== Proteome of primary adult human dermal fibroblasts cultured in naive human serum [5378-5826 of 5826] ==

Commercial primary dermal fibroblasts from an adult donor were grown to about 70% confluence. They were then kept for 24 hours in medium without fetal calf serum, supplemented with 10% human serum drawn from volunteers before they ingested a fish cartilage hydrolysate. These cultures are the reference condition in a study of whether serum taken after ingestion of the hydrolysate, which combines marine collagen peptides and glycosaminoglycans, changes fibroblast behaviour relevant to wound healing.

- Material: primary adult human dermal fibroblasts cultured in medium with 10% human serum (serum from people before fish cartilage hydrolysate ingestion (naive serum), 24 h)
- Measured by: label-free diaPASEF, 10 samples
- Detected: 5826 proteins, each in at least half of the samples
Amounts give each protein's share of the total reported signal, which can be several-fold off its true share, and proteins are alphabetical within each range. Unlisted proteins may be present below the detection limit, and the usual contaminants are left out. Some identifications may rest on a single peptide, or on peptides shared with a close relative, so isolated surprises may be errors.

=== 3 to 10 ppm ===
- AGAP1 Arf-GAP with GTPase, ANK repeat and PH domain-containing protein 1 [Q9UPQ3]
- AGGF1 Angiogenic factor with G patch and FHA domains 1 [Q8N302]
- AKAP10 A-kinase anchor protein 10, mitochondrial [O43572]
- AMY1B/AMY1C/AMY1A Alpha-amylase 1B [P0DTE7]
- ANKRD44 Serine/threonine-protein phosphatase 6 regulatory ankyrin repeat subunit B [Q8N8A2]
- ANKRD50 Ankyrin repeat domain-containing protein 50 [Q9ULJ7]
- ANKRD54 Ankyrin repeat domain-containing protein 54 [Q6NXT1]
- ANKS1B Ankyrin repeat and sterile alpha motif domain-containing protein 1B [Q7Z6G8]
- ANXA8/ANXA8L1 Annexin A8 [P13928]
- AP4B1 AP-4 complex subunit beta-1 [Q9Y6B7]
- AP5Z1 AP-5 complex subunit zeta-1 [O43299]
- ARHGAP31 Rho GTPase-activating protein 31 [Q2M1Z3]
- ARL15 ADP-ribosylation factor-like protein 15 [Q9NXU5]
- ARL8A ADP-ribosylation factor-like protein 8A [Q96BM9]
- ARMCX2 Armadillo repeat-containing X-linked protein 2 [Q7L311]
- ATF2 Cyclic AMP-dependent transcription factor ATF-2 [P15336]
- ATG13 Autophagy-related protein 13 [O75143]
- ATP11B Phospholipid-transporting ATPase IF [Q9Y2G3]
- ATP5F1E/ATP5F1EP2 ATP synthase F(1) complex subunit epsilon, mitochondrial [P56381]
- ATR Serine/threonine-protein kinase ATR [Q13535]
- ATRAID All-trans retinoic acid-induced differentiation factor [Q6UW56]
- BAP1 Ubiquitin carboxyl-terminal hydrolase BAP1 [Q92560]
- BNIP2 BCL2/adenovirus E1B 19 kDa protein-interacting protein 2 [Q12982]
- BTBD10 BTB/POZ domain-containing protein 10 [Q9BSF8]
- C2 Complement C2 [P06681]
- CA5B Carbonic anhydrase 5B, mitochondrial [Q9Y2D0]
- CAAP1 Caspase activity and apoptosis inhibitor 1 [Q9H8G2]
- CAB39L Calcium-binding protein 39-like [Q9H9S4]
- CACUL1 CDK2-associated and cullin domain-containing protein 1 [Q86Y37]
- CARD10 Caspase recruitment domain-containing protein 10 [Q9BWT7]
- CASP2 Caspase-2 [P42575]
- CCDC127 Coiled-coil domain-containing protein 127 [Q96BQ5]
- CCDC8 Coiled-coil domain-containing protein 8 [Q9H0W5]
- CCM2 Cerebral cavernous malformations 2 protein [Q9BSQ5]
- CCNH Cyclin-H [P51946]
- CD274 Programmed cell death 1 ligand 1 [Q9NZQ7]
- CD58 Lymphocyte function-associated antigen 3 [P19256]
- CD5L CD5 antigen-like [O43866]
- CDC42SE2 CDC42 small effector protein 2 [Q9NRR3]
- CDC45 Cell division control protein 45 homolog [O75419]
- CEBPZOS Protein CEBPZOS [A8MTT3]
- CEND1 Cell cycle exit and neuronal differentiation protein 1 [Q8N111]
- CEP112 Centrosomal protein of 112 kDa [Q8N8E3]
- CEP290 Centrosomal protein of 290 kDa [O15078]
- CHAC2 Glutathione-specific gamma-glutamylcyclotransferase 2 [Q8WUX2]
- CHML Rab proteins geranylgeranyltransferase component A 2 [P26374]
- CHTF18 Chromosome transmission fidelity protein 18 homolog [Q8WVB6]
- CHUK Inhibitor of nuclear factor kappa-B kinase subunit alpha [O15111]
- CLASRP CLK4-associating serine/arginine rich protein [Q8N2M8]
- CLP1 Polyribonucleotide 5'-hydroxyl-kinase Clp1 [Q92989]
- CNOT11 CCR4-NOT transcription complex subunit 11 [Q9UKZ1]
- CNOT8 CCR4-NOT transcription complex subunit 8 [Q9UFF9]
- CNST Consortin [Q6PJW8]
- COA1 Cytochrome c oxidase assembly factor 1 homolog [Q9GZY4]
- COL5A2 Collagen alpha-2(V) chain [P05997]
- COL8A1 Collagen alpha-1(VIII) chain [P27658]
- COQ8B Atypical kinase COQ8B, mitochondrial [Q96D53]
- CORO1A Coronin-1A [P31146]
- CPEB4 Cytoplasmic polyadenylation element-binding protein 4 [Q17RY0]
- CPNE7 Copine-7 [Q9UBL6]
- CRYBG3 Very large A-kinase anchor protein [Q68DQ2]
- CTNNAL1 Alpha-catulin [Q9UBT7]
- CUEDC2 CUE domain-containing protein 2 [Q9H467]
- CWC22 Pre-mRNA-splicing factor CWC22 homolog [Q9HCG8]
- CXXC1 CXXC-type zinc finger protein 1 [Q9P0U4]
- DDHD2 Triacylglycerol hydrolase DDHD2 [O94830]
- DDX50 ATP-dependent RNA helicase DDX50 [Q9BQ39]
- DGKQ Diacylglycerol kinase theta [P52824]
- DHTKD1 2-oxoadipate dehydrogenase complex component E1 [Q96HY7]
- DIAPH2 Protein diaphanous homolog 2 [O60879]
- DIP2A Disco-interacting protein 2 homolog A [Q14689]
- DIP2C Disco-interacting protein 2 homolog C [Q9Y2E4]
- DMXL1 DmX-like protein 1 [Q9Y485]
- DOCK1 Dedicator of cytokinesis protein 1 [Q14185]
- DOCK11 Dedicator of cytokinesis protein 11 [Q5JSL3]
- DOCK4 Dedicator of cytokinesis protein 4 [Q8N1I0]
- DOP1B Protein DOP1B [Q9Y3R5]
- DPP8 Dipeptidyl peptidase 8 [Q6V1X1]
- DTD2 D-aminoacyl-tRNA deacylase 2 [Q96FN9]
- DTL Denticleless protein homolog [Q9NZJ0]
- DTWD1 tRNA-uridine aminocarboxypropyltransferase 1 [Q8N5C7]
- DYNC2H1 Cytoplasmic dynein 2 heavy chain 1 [Q8NCM8]
- ECSIT Evolutionarily conserved signaling intermediate in Toll pathway, mitochondrial [Q9BQ95]
- EHMT2 Histone-lysine N-methyltransferase EHMT2 [Q96KQ7]
- EIF4ENIF1 Eukaryotic translation initiation factor 4E transporter [Q9NRA8]
- EIPR1 EARP and GARP complex-interacting protein 1 [Q53HC9]
- ELF1 ETS-related transcription factor Elf-1 [P32519]
- EMC10 ER membrane protein complex subunit 10 [Q5UCC4]
- ENOSF1 Mitochondrial enolase superfamily member 1 [Q7L5Y1]
- EP400 E1A-binding protein p400 [Q96L91]
- EPB41L5 Band 4.1-like protein 5 [Q9HCM4]
- ERCC3 General transcription and DNA repair factor IIH helicase/translocase subunit XPB [P19447]
- F13B Coagulation factor XIII B chain [P05160]
- F2R Proteinase-activated receptor 1 [P25116]
- FADS1 Acyl-CoA (8-3)-desaturase [O60427]
- FAM118B Protein FAM118B [Q9BPY3]
- FAM234B Protein FAM234B [A2RU67]
- FAM3A Protein FAM3A [P98173]
- FANCD2 Fanconi anemia group D2 protein [Q9BXW9]
- FANCG Fanconi anemia group G protein [O15287]
- FBXL3 F-box/LRR-repeat protein 3 [Q9UKT7]
- FBXL8 F-box/LRR-repeat protein 8 [Q96CD0]
- FCHSD2 F-BAR and double SH3 domains protein 2 [O94868]
- FER Tyrosine-protein kinase Fer [P16591]
- FGL1 Fibrinogen-like protein 1 [Q08830]
- FHIP2B FHF complex subunit HOOK-interacting protein 2B [Q86V87]
- FKBPL FK506-binding protein-like [Q9UIM3]
- FNBP1L Formin-binding protein 1-like [Q5T0N5]
- FOXC2 Forkhead box protein C2 [Q99958]
- FOXJ3 Forkhead box protein J3 [Q9UPW0]
- FOXP1 Forkhead box protein P1 [Q9H334]
- FUT11 GDP-fucose protein O-fucosyltransferase 4 [Q495W5]
- FYTTD1 UAP56-interacting factor [Q96QD9]
- GALNS N-acetylgalactosamine-6-sulfatase [P34059]
- GET1 Guided entry of tail-anchored proteins factor 1 [O00258]
- GIGYF1 GRB10-interacting GYF protein 1 [O75420]
- GK/GK3 Glycerol kinase [P32189]
- GMIP GEM-interacting protein [Q9P107]
- GNG5 Guanine nucleotide-binding protein G(I)/G(S)/G(O) subunit gamma-5 [P63218]
- GNL2 Nucleolar GTP-binding protein 2 [Q13823]
- GORASP1 Golgi reassembly-stacking protein 1 [Q9BQQ3]
- GPRIN1 G protein-regulated inducer of neurite outgrowth 1 [Q7Z2K8]
- GPSM2 G-protein-signaling modulator 2 [P81274]
- GTF2H1 General transcription factor IIH subunit 1 [P32780]
- GTPBP10 GTP-binding protein 10 [A4D1E9]
- HAUS1 HAUS augmin-like complex subunit 1 [Q96CS2]
- HAUS2 HAUS augmin-like complex subunit 2 [Q9NVX0]
- HAUS7 HAUS augmin-like complex subunit 7 [Q99871]
- HCFC2 Host cell factor 2 [Q9Y5Z7]
- HDAC4 Histone deacetylase 4 [P56524]
- HDDC3 Guanosine-3',5'-bis(diphosphate) 3'-pyrophosphohydrolase MESH1 [Q8N4P3]
- HDHD2 Haloacid dehalogenase-like hydrolase domain-containing protein 2 [Q9H0R4]
- HECW2 E3 ubiquitin-protein ligase HECW2 [Q9P2P5]
- HMCES Abasic site processing protein HMCES [Q96FZ2]
- HOOK2 Protein Hook homolog 2 [Q96ED9]
- HSP90AB4P Putative heat shock protein HSP 90-beta 4 [Q58FF6]
- IAH1 Isoamyl acetate-hydrolyzing esterase 1 homolog [Q2TAA2]
- IFIT1B Protein IFIT1 homolog B [Q5T764]
- IGFBP6 Insulin-like growth factor-binding protein 6 [P24592]
- INTS5 Integrator complex subunit 5 [Q6P9B9]
- IRAK1 Interleukin-1 receptor-associated kinase 1 [P51617]
- KCTD7 BTB/POZ domain-containing protein KCTD7 [Q96MP8]
- KIAA0319L Dyslexia-associated protein KIAA0319-like protein [Q8IZA0]
- KIF3B Kinesin-like protein KIF3B [O15066]
- KLF16 Krueppel-like factor 16 [Q9BXK1]
- L3MBTL3 Lethal(3)malignant brain tumor-like protein 3 [Q96JM7]
- LAGE3 EKC/KEOPS complex subunit LAGE3 [Q14657]
- LIX1L LIX1-like protein [Q8IVB5]
- LONP2 Lon protease homolog 2, peroxisomal [Q86WA8]
- LRRC8D Volume-regulated anion channel subunit LRRC8D [Q7L1W4]
- LRRC8E Volume-regulated anion channel subunit LRRC8E [Q6NSJ5]
- LYPLAL1 Lysophospholipase-like protein 1 [Q5VWZ2]
- MAB21L1/MAB21L2 Putative nucleotidyltransferase MAB21L1 [Q13394]
- MAFG/MAFK Transcription factor MafG [O15525]
- MASTL Serine/threonine-protein kinase greatwall [Q96GX5]
- MB21D2 Nucleotidyltransferase MB21D2 [Q8IYB1]
- MCUR1 Mitochondrial calcium uniporter regulator 1 [Q96AQ8]
- MECR Enoyl-[acyl-carrier-protein] reductase, mitochondrial [Q9BV79]
- MED31 Mediator of RNA polymerase II transcription subunit 31 [Q9Y3C7]
- MED6 Mediator of RNA polymerase II transcription subunit 6 [O75586]
- MGRN1 E3 ubiquitin-protein ligase MGRN1 [O60291]
- MICOS10 MICOS complex subunit MIC10 [Q5TGZ0]
- MID1 E3 ubiquitin-protein ligase Midline-1 [O15344]
- MINDY1 Ubiquitin carboxyl-terminal hydrolase MINDY-1 [Q8N5J2]
- MITD1 MIT domain-containing protein 1 [Q8WV92]
- MMAA Methylmalonic aciduria type A protein, mitochondrial [Q8IVH4]
- MMP3 Stromelysin-1 [P08254]
- MN1 Transcriptional activator MN1 [Q10571]
- MNAT1 CDK-activating kinase assembly factor MAT1 [P51948]
- MPC1 Mitochondrial pyruvate carrier 1 [Q9Y5U8]
- MPP1 55 kDa erythrocyte membrane protein [Q00013]
- MRPS11 Small ribosomal subunit protein uS11m [P82912]
- MRPS12 Small ribosomal subunit protein uS12m [O15235]
- MRPS16 Small ribosomal subunit protein bS16m [Q9Y3D3]
- MRPS24 Small ribosomal subunit protein uS3m [Q96EL2]
- MRTFB Myocardin-related transcription factor B [Q9ULH7]
- MTMR3 Phosphatidylinositol-3,5-bisphosphate 3-phosphatase MTMR3 [Q13615]
- MTRF1L Peptide chain release factor 1-like, mitochondrial [Q9UGC7]
- NAA16 N-alpha-acetyltransferase 16, NatA auxiliary subunit [Q6N069]
- NACAD NAC-alpha domain-containing protein 1 [O15069]
- NARS2 Asparaginyl-tRNA synthetase [Q96I59]
- NBEAL1 Neurobeachin-like protein 1 [Q6ZS30]
- NFATC2IP NFATC2-interacting protein [Q8NCF5]
- NFRKB Nuclear factor related to kappa-B-binding protein [Q6P4R8]
- NKTR NK-tumor recognition protein [P30414]
- NMRAL1 NmrA-like family domain-containing protein 1 [Q9HBL8]
- NOP14 Nucleolar protein 14 [P78316]
- NT5C3B 7-methylguanosine phosphate-specific 5'-nucleotidase [Q969T7]
- NUSAP1 Nucleolar and spindle-associated protein 1 [Q9BXS6]
- NYNRIN Protein NYNRIN [Q9P2P1]
- ODF2 Outer dense fiber protein 2 [Q5BJF6]
- ODR4 Protein odr-4 homolog [Q5SWX8]
- OGFOD1 Prolyl 3-hydroxylase OGFOD1 [Q8N543]
- OLFML3 Olfactomedin-like protein 3 [Q9NRN5]
- ORC5 Origin recognition complex subunit 5 [O43913]
- PAM Peptidyl-glycine alpha-amidating monooxygenase [P19021]
- PCBP4 Poly(rC)-binding protein 4 [P57723]
- PCDH18 Protocadherin-18 [Q9HCL0]
- PCNT Pericentrin [O95613]
- PDCL Phosducin-like protein [Q13371]
- PDGFC Platelet-derived growth factor C [Q9NRA1]
- PEG10 Retrotransposon-derived protein PEG10 [Q86TG7]
- PEX26 Peroxisome assembly protein 26 [Q7Z412]
- PGAP4 GPI-N-acetylgalactosamine transferase PGAP4 [Q9BRR3]
- PHKA2 Phosphorylase b kinase regulatory subunit alpha, liver isoform [P46019]
- PID1 PTB-containing, cubilin and LRP1-interacting protein [Q7Z2X4]
- PIK3R2 Phosphatidylinositol 3-kinase regulatory subunit beta [O00459]
- PLA2G4A Cytosolic phospholipase A2 [P47712]
- PLAU Urokinase-type plasminogen activator [P00749]
- PLCL2 Inactive phospholipase C-like protein 2 [Q9UPR0]
- PLD2 Phospholipase D2 [O14939]
- PLEK2 Pleckstrin-2 [Q9NYT0]
- PLEKHF2 Pleckstrin homology domain-containing family F member 2 [Q9H8W4]
- PNISR Arginine/serine-rich protein PNISR [Q8TF01]
- POLE4 DNA polymerase epsilon subunit 4 [Q9NR33]
- POLR2M DNA-directed RNA polymerase II subunit GRINL1A [P0CAP2]
- POLR3B DNA-directed RNA polymerase III subunit RPC2 [Q9NW08]
- POLR3D DNA-directed RNA polymerase III subunit RPC4 [P05423]
- POM121C/POM121 Nuclear envelope pore membrane protein POM 121C [A8CG34]
- POMP Proteasome maturation protein [Q9Y244]
- PPHLN1 Periphilin-1 [Q8NEY8]
- PPIAL4A Peptidyl-prolyl cis-trans isomerase A-like 4A [Q9Y536]
- PRKCD Protein kinase C delta type [Q05655]
- PRKRIP1 PRKR-interacting protein 1 [Q9H875]
- PROC Vitamin K-dependent protein C [P04070]
- PROSER2 Proline and serine-rich protein 2 [Q86WR7]
- PTER N-acetyltaurine hydrolase [Q96BW5]
- PTGR2 Prostaglandin reductase 2 [Q8N8N7]
- PXDC1 PX domain-containing protein 1 [Q5TGL8]
- R3HDM2 R3H domain-containing protein 2 [Q9Y2K5]
- RAP2A Ras-related protein Rap-2a [P10114]
- RBM45 RNA-binding protein 45 [Q8IUH3]
- RCOR3 REST corepressor 3 [Q9P2K3]
- RIF1 Telomere-associated protein RIF1 [Q5UIP0]
- RIN3 Ras and Rab interactor 3 [Q8TB24]
- RIOK2 Serine/threonine-protein kinase RIO2 [Q9BVS4]
- RIOX1 Ribosomal oxygenase 1 [Q9H6W3]
- RMND5B E3 ubiquitin-protein transferase RMND5B [Q96G75]
- RNF123 E3 ubiquitin-protein ligase RNF123 [Q5XPI4]
- RNF5 E3 ubiquitin-protein ligase RNF5 [Q99942]
- RPP40 Ribonuclease P protein subunit p40 [O75818]
- RSBN1 Lysine-specific demethylase 9 [Q5VWQ0]
- SAMD4A Protein Smaug homolog 1 [Q9UPU9]
- SAMD4B Protein Smaug homolog 2 [Q5PRF9]
- SARAF Store-operated calcium entry-associated regulatory factor [Q96BY9]
- SDC3 Syndecan-3 [O75056]
- SEC11C Signal peptidase complex catalytic subunit SEC11C [Q9BY50]
- SELENOH Selenoprotein H [Q8IZQ5]
- SETD2 Histone-lysine N-methyltransferase SETD2 [Q9BYW2]
- SETDB1 Histone-lysine N-methyltransferase SETDB1 [Q15047]
- SGMS1 Phosphatidylcholine:ceramide cholinephosphotransferase 1 [Q86VZ5]
- SH3BP5 SH3 domain-binding protein 5 [O60239]
- SHARPIN Sharpin [Q9H0F6]
- SHTN1 Shootin-1 [A0MZ66]
- SLC2A3/SLC2A14 Solute carrier family 2, facilitated glucose transporter member 3 [P11169]
- SLC38A1 Sodium-coupled neutral amino acid symporter 1 [Q9H2H9]
- SLC41A3 Solute carrier family 41 member 3 [Q96GZ6]
- SMAD4 Mothers against decapentaplegic homolog 4 [Q13485]
- SMARCAD1 SWI/SNF-related matrix-associated actin-dependent regulator of chromatin subfamily A containing DEAD/H box 1 [Q9H4L7]
- SMIM13 Small integral membrane protein 13 [P0DJ93]
- SMYD2 N-lysine methyltransferase SMYD2 [Q9NRG4]
- SMYD5 Protein-lysine N-trimethyltransferase SMYD5 [Q6GMV2]
- SNX16 Sorting nexin-16 [P57768]
- SNX24 Sorting nexin-24 [Q9Y343]
- SP3 Transcription factor Sp3 [Q02447]
- SPECC1 Cytospin-B [Q5M775]
- SRPK2 SRSF protein kinase 2 [P78362]
- STEEP1 STING ER exit protein [Q9H5V9]
- SUV39H1 Histone-lysine N-methyltransferase SUV39H1 [O43463]
- TAB2 TGF-beta-activated kinase 1 and MAP3K7-binding protein 2 [Q9NYJ8]
- TAF6 Transcription initiation factor TFIID subunit 6 [P49848]
- TAF7 Transcription initiation factor TFIID subunit 7 [Q15545]
- TCF3 Transcription factor E2-alpha [P15923]
- TDRD3 Tudor domain-containing protein 3 [Q9H7E2]
- TDRD7 Tudor domain-containing protein 7 [Q8NHU6]
- TEAD3 Transcriptional enhancer factor TEF-5 [Q99594]
- TFDP1 Transcription factor Dp-1 [Q14186]
- TIMM10B Mitochondrial import inner membrane translocase subunit Tim10 B [Q9Y5J6]
- TLK2 Serine/threonine-protein kinase tousled-like 2 [Q86UE8]
- TMA7B/TMA7 Translation machinery-associated protein 7B [A0A024R1R8]
- TMEM63B Mechanosensitive cation channel TMEM63B [Q5T3F8]
- TMEM70 Transmembrane protein 70, mitochondrial [Q9BUB7]
- TMEM9B Transmembrane protein 9B [Q9NQ34]
- TOP3A DNA topoisomerase 3-alpha [Q13472]
- TPPP3 Tubulin polymerization-promoting protein family member 3 [Q9BW30]
- TRAPPC13 Trafficking protein particle complex subunit 13 [A5PLN9]
- TRAPPC6B Trafficking protein particle complex subunit 6B [Q86SZ2]
- TRIM41 E3 ubiquitin-protein ligase TRIM41 [Q8WV44]
- TRIM44 Tripartite motif-containing protein 44 [Q96DX7]
- TRMT13 tRNA:m(4)X modification enzyme TRM13 homolog [Q9NUP7]
- TSC1 Hamartin [Q92574]
- TTC19 Tetratricopeptide repeat protein 19, mitochondrial [Q6DKK2]
- TULP3 Tubby-related protein 3 [O75386]
- TXNL4B Thioredoxin-like protein 4B [Q9NX01]
- UAP1L1 UDP-N-acetylhexosamine pyrophosphorylase-like protein 1 [Q3KQV9]
- UBE2F NEDD8-conjugating enzyme UBE2F [Q969M7]
- UBE2W Ubiquitin-conjugating enzyme E2 W [Q96B02]
- ULBP2 UL16-binding protein 2 [Q9BZM5]
- UNC13B Protein unc-13 homolog B [O14795]
- VARS2 Valine--tRNA ligase, mitochondrial [Q5ST30]
- VEZT Vezatin [Q9HBM0]
- VIRMA Protein virilizer homolog [Q69YN4]
- VPS53 Vacuolar protein sorting-associated protein 53 homolog [Q5VIR6]
- WASF3 Actin-binding protein WASF3 [Q9UPY6]
- WDR20 WD repeat-containing protein 20 [Q8TBZ3]
- WDR73 Integrator complex assembly factor WDR73 [Q6P4I2]
- WWTR1 WW domain-containing transcription regulator protein 1 [Q9GZV5]
- XPC DNA repair protein complementing XP-C cells [Q01831]
- YIPF2 Protein YIPF2 [Q9BWQ6]
- ZBTB21 Zinc finger and BTB domain-containing protein 21 [Q9ULJ3]
- ZC2HC1A Zinc finger C2HC domain-containing protein 1A [Q96GY0]
- ZC3H11A Zinc finger CCCH domain-containing protein 11A [O75152]
- ZDHHC13 Palmitoyltransferase ZDHHC13 [Q8IUH4]
- ZER1 Protein zer-1 homolog [Q7Z7L7]
- ZMAT3 Zinc finger matrin-type protein 3 [Q9HA38]
- ZNF330 Zinc finger protein 330 [Q9Y3S2]
- ZNF581 Zinc finger protein 581 [Q9P0T4]
- ZWILCH Protein zwilch homolog [Q9H900]

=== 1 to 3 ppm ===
- ADCY7 Adenylate cyclase type 7 [P51828]
- AHR Aryl hydrocarbon receptor [P35869]
- AKR1C3 Aldo-keto reductase family 1 member C3 [P42330]
- ANAPC5 Anaphase-promoting complex subunit 5 [Q9UJX4]
- ANGEL2 Protein angel homolog 2 [Q5VTE6]
- ANKRD28 Serine/threonine-protein phosphatase 6 regulatory ankyrin repeat subunit A [O15084]
- ANKRD39 Ankyrin repeat domain-containing protein 39 [Q53RE8]
- ARMC10 Armadillo repeat-containing protein 10 [Q8N2F6]
- ATG2B Autophagy-related protein 2 homolog B [Q96BY7]
- BOD1 Biorientation of chromosomes in cell division protein 1 [Q96IK1]
- BRD8 Bromodomain-containing protein 8 [Q9H0E9]
- C18orf32 UPF0729 protein C18orf32 [Q8TCD1]
- C19orf53 Leydig cell tumor 10 kDa protein homolog [Q9UNZ5]
- CCL18 C-C motif chemokine 18 [P55774]
- CDK12 Cyclin-dependent kinase 12 [Q9NYV4]
- CEP85 Centrosomal protein of 85 kDa [Q6P2H3]
- CHD1L Chromodomain-helicase-DNA-binding protein 1-like [Q86WJ1]
- CHFR E3 ubiquitin-protein ligase CHFR [Q96EP1]
- CHURC1 Protein Churchill [Q8WUH1]
- CMTM3 CKLF-like MARVEL transmembrane domain-containing protein 3 [Q96MX0]
- COBLL1 Cordon-bleu protein-like 1 [Q53SF7]
- CSNK2B Casein kinase II subunit beta [P67870]
- CYFIP2 Cytoplasmic FMR1-interacting protein 2 [Q96F07]
- DGCR8 Microprocessor complex subunit DGCR8 [Q8WYQ5]
- DIPK2A Divergent protein kinase domain 2A [Q8NDZ4]
- DNAJC11 DnaJ homolog subfamily C member 11 [Q9NVH1]
- DNAJC16 DnaJ homolog subfamily C member 16 [Q9Y2G8]
- DUS1L tRNA-dihydrouridine(16/17) synthase [NAD(P)(+)]-like [Q6P1R4]
- ENTR1 Endosome-associated-trafficking regulator 1 [Q96C92]
- EPB41L1 Band 4.1-like protein 1 [Q9H4G0]
- EZH2 Histone-lysine N-methyltransferase EZH2 [Q15910]
- F12 Coagulation factor XII [P00748]
- FAM168A Protein FAM168A [Q92567]
- FAM219B Protein FAM219B [Q5XKK7]
- FBXO45 F-box/SPRY domain-containing protein 1 [P0C2W1]
- FEZ2 Fasciculation and elongation protein zeta-2 [Q9UHY8]
- FGD1 FYVE, RhoGEF and PH domain-containing protein 1 [P98174]
- FRMD4A FERM domain-containing protein 4A [Q9P2Q2]
- FRS2 Fibroblast growth factor receptor substrate 2 [Q8WU20]
- GBP2 Guanylate-binding protein 2 [P32456]
- GFM2 Ribosome-releasing factor 2, mitochondrial [Q969S9]
- GHDC GH3 domain-containing protein [Q8N2G8]
- GID4 Glucose-induced degradation protein 4 homolog [Q8IVV7]
- GOLT1B Vesicle transport protein GOT1B [Q9Y3E0]
- GPR108 Protein GPR108 [Q9NPR9]
- GUF1 Translation factor GUF1, mitochondrial [Q8N442]
- GYPC/CNTNAP2 Glycophorin-C [P04921]
- HINT2 Adenosine 5'-monophosphoramidase HINT2 [Q9BX68]
- HMGN4 High mobility group nucleosome-binding domain-containing protein 4 [O00479]
- IFT88 Intraflagellar transport protein 88 homolog [Q13099]
- KATNBL1 KATNB1-like protein 1 [Q9H079]
- KDM5C/KDM5D Lysine-specific demethylase 5C [P41229]
- KLHDC4 Kelch domain-containing protein 4 [Q8TBB5]
- LIPA Lysosomal acid lipase/cholesteryl ester hydrolase [P38571]
- LOXL2 Lysyl oxidase homolog 2 [Q9Y4K0]
- LYPD3 Ly6/PLAUR domain-containing protein 3 [O95274]
- MED4 Mediator of RNA polymerase II transcription subunit 4 [Q9NPJ6]
- MRPL32 Large ribosomal subunit protein bL32m [Q9BYC8]
- MTHFR Methylenetetrahydrofolate reductase (NADPH) [P42898]
- MTIF3 Translation initiation factor IF-3, mitochondrial [Q9H2K0]
- MTMR1 Phosphatidylinositol-3-phosphate phosphatase MTMR1 [Q13613]
- MTMR9 Myotubularin-related protein 9 [Q96QG7]
- NAT9 Alpha/beta-tubulin-N-acetyltransferase 9 [Q9BTE0]
- NEFM Neurofilament medium polypeptide [P07197]
- NELFA Negative elongation factor A [Q9H3P2]
- NOC4L Nucleolar complex protein 4 homolog [Q9BVI4]
- NPC2 NPC intracellular cholesterol transporter 2 [P61916]
- NUBP1 Cytosolic Fe-S cluster assembly factor NUBP1 [P53384]
- NUP58 Nucleoporin p58/p45 [Q9BVL2]
- OARD1 ADP-ribose glycohydrolase OARD1 [Q9Y530]
- PCGF6 Polycomb group RING finger protein 6 [Q9BYE7]
- PCSK9 Proprotein convertase subtilisin/kexin type 9 [Q8NBP7]
- PDPN Podoplanin [Q86YL7]
- PHF21A PHD finger protein 21A [Q96BD5]
- PHF3 PHD finger protein 3 [Q92576]
- PIKFYVE 1-phosphatidylinositol 3-phosphate 5-kinase [Q9Y2I7]
- PINX1 PIN2/TERF1-interacting telomerase inhibitor 1 [Q96BK5]
- PKP1 Plakophilin-1 [Q13835]
- PLS1 Plastin-1 [Q14651]
- PLXND1 Plexin-D1 [Q9Y4D7]
- POLR3E DNA-directed RNA polymerase III subunit RPC5 [Q9NVU0]
- PPP3CC Serine/threonine-protein phosphatase 2B catalytic subunit gamma isoform [P48454]
- PRMT3 Protein arginine N-methyltransferase 3 [O60678]
- PROCR Endothelial protein C receptor [Q9UNN8]
- PSMB10 Proteasome subunit beta type-10 [P40306]
- RABL2B Rab-like protein 2B [Q9UNT1]
- RETREG2 Reticulophagy regulator 2 [Q8NC44]
- RGS19 Regulator of G-protein signaling 19 [P49795]
- RGS20 Regulator of G-protein signaling 20 [O76081]
- RNASET2 Ribonuclease T2 [O00584]
- RRAD GTP-binding protein RAD [P55042]
- RTN4IP1 NAD(P)H oxidoreductase RTN4IP1, mitochondrial [Q8WWV3]
- SFN 14-3-3 protein sigma [P31947]
- SHROOM1 Protein Shroom1 [Q2M3G4]
- SIRPA Tyrosine-protein phosphatase non-receptor type substrate 1 [P78324]
- SNX21 Sorting nexin-21 [Q969T3]
- SOS1 Son of sevenless homolog 1 [Q07889]
- SPATA18 Mitochondria-eating protein [Q8TC71]
- SRR Serine racemase [Q9GZT4]
- STK17A Serine/threonine-protein kinase 17A [Q9UEE5]
- TBPL1 TATA box-binding protein-like 1 [P62380]
- THBS3 Thrombospondin-3 [P49746]
- TMEM47 Transmembrane protein 47 [Q9BQJ4]
- TMOD1 Tropomodulin-1 [P28289]
- TOP3B DNA topoisomerase 3-beta-1 [O95985]
- TTC9C Tetratricopeptide repeat protein 9C [Q8N5M4]
- UBTD1 Ubiquitin domain-containing protein 1 [Q9HAC8]
- VMA22 Vacuolar ATPase assembly protein VMA22 [Q96NT0]
- WIPI2 WD repeat domain phosphoinositide-interacting protein 2 [Q9Y4P8]
- YTHDC1 YTH domain-containing protein 1 [Q96MU7]
- ZFY/ZFX Zinc finger Y-chromosomal protein [P08048]
- ZNF451 E3 SUMO-protein ligase ZNF451 [Q9Y4E5]

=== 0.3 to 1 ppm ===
- ADIPOQ Adiponectin [Q15848]
- ALG13 UDP-N-acetylglucosamine transferase subunit ALG13 [Q9NP73]
- ALG14 UDP-N-acetylglucosamine transferase subunit ALG14 [Q96F25]
- CELF2 CUGBP Elav-like family member 2 [O95319]
- FLAD1 FAD synthase [Q8NFF5]
- HLA-E HLA class I histocompatibility antigen, alpha chain E [P13747]
- HUS1 Checkpoint protein HUS1 [O60921]
- INO80 Chromatin-remodeling ATPase INO80 [Q9ULG1]
- INTS10 Integrator complex subunit 10 [Q9NVR2]
- PAMR1 Inactive serine protease PAMR1 [Q6UXH9]
- PEX1 Peroxisomal ATPase PEX1 [O43933]
- S100P Protein S100-P [P25815]
- SPRYD3 SPRY domain-containing protein 3 [Q8NCJ5]
- TRDMT1 tRNA (cytosine(38)-C(5))-methyltransferase [O14717]
- TSPYL4 Testis-specific Y-encoded-like protein 4 [Q9UJ04]
- UNK RING finger protein unkempt homolog [Q9C0B0]
- VPS8 Vacuolar protein sorting-associated protein 8 homolog [Q8N3P4]
- ZNF76/ZNF143 Zinc finger protein 76 [P36508]

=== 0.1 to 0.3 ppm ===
- NDOR1 NADPH-dependent diflavin oxidoreductase 1 [Q9UHB4]